Title: ROHU_028929 Complement C3-like protein, Labeo rohita

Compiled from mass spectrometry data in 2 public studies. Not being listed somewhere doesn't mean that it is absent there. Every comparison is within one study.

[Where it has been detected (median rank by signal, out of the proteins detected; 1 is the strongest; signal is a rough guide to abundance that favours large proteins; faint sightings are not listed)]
intestine	rank 250 of 2000 (1 study)
kidney (Labeo rohita with Edwardsiella tarda)	rank 260 of 660 (1 study)
kidney	rank 370 of 820 (1 study)